# PISD, Phosphatidylserine decarboxylase proenzyme, mitochondrial, Gallus gallus [F1NIN3]

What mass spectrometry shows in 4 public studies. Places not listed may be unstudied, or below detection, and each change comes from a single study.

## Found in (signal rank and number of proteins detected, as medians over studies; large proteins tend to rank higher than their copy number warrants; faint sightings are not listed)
• liver — rank 1800 of 5300 (1 study)
• midbrain — rank 2900 of 5800 (1 study)
• chondrogenic micromass culture — rank 3300 of 5900 (1 study)
• bursa of Fabricius (Gallus gallus with Reticuloendotheliosis virus) — rank 3500 of 5600 (1 study)